## SST2 – Protein SST2, Saccharomyces cerevisiae

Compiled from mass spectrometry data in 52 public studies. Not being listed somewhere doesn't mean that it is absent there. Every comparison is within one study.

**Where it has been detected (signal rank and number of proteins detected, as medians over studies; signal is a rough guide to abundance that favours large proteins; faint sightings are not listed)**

- cultured cells	#1500 of 3500 (44 studies, middle half 960 to 1800)

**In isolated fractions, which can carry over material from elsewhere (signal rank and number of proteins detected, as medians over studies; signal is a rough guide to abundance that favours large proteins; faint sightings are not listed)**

- cultured cells, chromatin	#140 of 4300 (2 studies, 130 to 150)
- cultured cells, 78,000 g pellet	#700 of 2800 (1 study)
- cultured cells, crude membranes	#1000 of 3500 (1 study)

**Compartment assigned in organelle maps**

- cytosol	yeast cells

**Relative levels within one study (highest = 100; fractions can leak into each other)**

- fractions of cultured cells: 78,000 g pellet 100, 24,000 g pellet 59, 12,000 g pellet 58, 6,000 g pellet 47, down to 3,000 g pellet 34

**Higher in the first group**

- Saccharomyces cerevisiae chemostat cultures at dilution rate 0.2 per hour | nitrogen limitation (C/N 30) vs carbon limitation | 2.7× (n=2)
- Saccharomyces cerevisiae chemostat cultures at dilution rate 0.2 per hour | nitrogen limitation (C/N 50) vs carbon limitation | 2.9× (n=2)
- Saccharomyces cerevisiae chemostat cultures at dilution rate 0.2 per hour | nitrogen limitation (C/N 115) vs carbon limitation | 2.9× (n=2)
- ymr1∆ inp53∆ mutant Saccharomyces cerevisiae cells | tryptophan-lacking vs tryptophan-containing medium, both in hydroxyurea | 1.6× (n=3)
- sucrose gradient fractions of formaldehyde-crosslinked cytoplasmic extracts from Saccharomyces cerevisiae BY4741 cells | 0.45 mM H2O2 (15 min) vs untreated, monosome fraction | 2.4× (n=4)
- Saccharomyces cerevisiae cells | 2 h recovery vs YPE growth, wild type | 1.7× (n=3)
- Saccharomyces cerevisiae BY4741 yeast cells | spe1 deletion vs wild type, both under 6 h nitrogen starvation | 2.6× (n=4)
- haploid Saccharomyces cerevisiae cells grown in SCD medium | antimycin A vs no antimycin A, 20 h glucose starvation | 1.8× (n=4)

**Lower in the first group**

- wild-type Saccharomyces cerevisiae cells grown in SCD medium | tunicamycin (4 h) vs untreated | 13× (n=4)
- wild-type Saccharomyces cerevisiae cells grown in SCD medium | rpn4 deletion vs wild type, both untreated | 8× (n=4)
- wild-type Saccharomyces cerevisiae cells grown in SCD medium | tunicamycin (4 h) vs untreated, in rpn4 deletion cells | 2.5× (n=4)
- Saccharomyces cerevisiae cultures (total lysate) | 42 °C for 30 min vs 25 °C | 1.8× (n=3)
- soluble fraction of Saccharomyces cerevisiae cultures | 46 °C for 10 min vs 25 °C | quantified only in 25 °C (n=3)
- soluble fraction of Saccharomyces cerevisiae cultures | 46 °C for 30 min vs 25 °C | quantified only in 25 °C (n=3)
- Saccharomyces cerevisiae cells in culture, treated with bortezomib | heat stress 37 °C for 30 min vs 25 °C, both with bortezomib | 2.2× (n=3)
- Saccharomyces cerevisiae cells grown in synthetic complete glucose medium | ups1Δ vs wild type | 2.3× (n=4)
- Saccharomyces cerevisiae cells | UPF3 deletion vs wild type | 1.7× (n=4)
- Saccharomyces cerevisiae BY4741 cells grown in YPD | 41°C for 4 h vs 25°C, in wild-type | 5.1× (n=3)
- Saccharomyces cerevisiae BY4741 cells | 2 h glycerol at 37°C vs glucose, wild type | 8.9× (n=4)
- clarified lysate of Saccharomyces cerevisiae BY4742 cells from log-phase culture | desiccated and rehydrated soluble fraction vs total lysate | 1.6× (n=3)
- whole cells of Saccharomyces cerevisiae strain BY4741 | oleate vs glucose as carbon source | 3.9× (n=4)
- haploid Saccharomyces cerevisiae cells grown in SCD medium | glucose starvation in SC medium for 20 h vs exponential growth in glucose medium | 2.1× (n=4)

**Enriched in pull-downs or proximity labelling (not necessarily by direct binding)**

- anti-GFP pull-downs from Saccharomyces cerevisiae cells expressing GFP or GFP-Sgt1 | GFP-Sgt1 pull-down vs GFP alone, at 30 °C | 2.3× (n=4)

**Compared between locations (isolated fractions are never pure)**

- Saccharomyces cerevisiae cells expressing Elo3 bait grown in SCD complete medium | Elo3-isolated ER membranes vs whole cell lysate | 1.6× higher (n=3)
- Saccharomyces cerevisiae cells expressing Rtn1 bait grown in SCD complete medium | Rtn1-isolated ER membranes vs whole cell lysate | 1.6× higher (n=3)

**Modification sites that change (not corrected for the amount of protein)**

- S13 phosphorylation (P11972): Saccharomyces cerevisiae wild-type cells grown in synthetic dextrose complete medium | nitrogen starvation vs exponential growth, wild type | 2.8× lower (n=6)
- S380 phosphorylation (P11972): Saccharomyces cerevisiae cells grown in synthetic dextrose complete medium | rapamycin for 1 h vs untreated, in npr1 deletion cells | 1.7× lower (n=3)
- S587 phosphorylation (P11972): Saccharomyces cerevisiae cells grown in SD medium | 8 days of starvation vs exponential growth, both untreated | quantified only in exponential untreated (n=3)
- S587 phosphorylation (P11972): Saccharomyces cerevisiae cells grown in SD medium | heat shock vs exponential growth, both untreated | 2.7× lower (n=3)
- S587 phosphorylation (P11972): Saccharomyces cerevisiae BY4741 cells | starvation vs exponential growth | 5× lower (n=2)
- S592 phosphorylation (P11972): Saccharomyces cerevisiae cells grown in synthetic dextrose complete medium | rapamycin for 1 h vs untreated, in npr1 deletion cells | 1.6× lower (n=3)
- S592 phosphorylation (P11972): Saccharomyces cerevisiae cells grown in SD medium | heat shock vs exponential growth, both untreated | 22× lower (n=3)
- S592 phosphorylation (P11972): Saccharomyces cerevisiae wild-type cells grown in synthetic dextrose complete medium | nitrogen starvation vs exponential growth, wild type | 3.1× lower (n=6)
- S617 phosphorylation (P11972): Saccharomyces cerevisiae cells grown in synthetic dextrose complete medium | rim15 deletion vs wild type, both treated with rapamycin for 1 h | 2.9× lower (n=3)
- S617 phosphorylation (P11972): Saccharomyces cerevisiae BY4741 cells | starvation vs exponential growth | 3.5× lower (n=2)
- S621 phosphorylation (P11972): Saccharomyces cerevisiae cells grown in synthetic dextrose complete medium | rapamycin for 1 h vs untreated, in npr1 deletion cells | 1.5× lower (n=3)
- S621 phosphorylation (P11972): Saccharomyces cerevisiae wild-type cells grown in synthetic dextrose complete medium | nitrogen starvation vs exponential growth, wild type | 1.5× lower (n=6)
- S621 phosphorylation (P11972): Saccharomyces cerevisiae BY4741 cells | starvation vs exponential growth | quantified only in Exponential (n=2)
- T615 phosphorylation (P11972): Saccharomyces cerevisiae wild-type cells grown in synthetic dextrose complete medium | nitrogen starvation vs exponential growth, wild type | 1.8× lower (n=6)